== COBL, Uncharacterized protein, Sus scrofa ==

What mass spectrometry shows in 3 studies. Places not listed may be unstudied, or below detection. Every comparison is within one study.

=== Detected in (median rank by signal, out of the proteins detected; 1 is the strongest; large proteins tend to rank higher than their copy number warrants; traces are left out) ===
• heart	#790 of 1400 (1 study)
• left ventricle	#1600 of 5000 (1 study)
• right ventricle	#1700 of 5000 (1 study)
• left atrium	#1700 of 5200 (1 study)
• right atrium	#1800 of 5200 (1 study)
• pancreas	#3700 of 6900 (1 study)